Felis catus CRYM, Ketimine reductase mu-crystallin

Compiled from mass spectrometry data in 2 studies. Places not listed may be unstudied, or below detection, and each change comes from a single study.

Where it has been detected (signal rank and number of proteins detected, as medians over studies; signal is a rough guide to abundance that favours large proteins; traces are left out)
• brain — #130 of 1300 (1 study)
• renal medulla — #460 of 2400 (1 study)
• renal cortex — #650 of 2600 (1 study)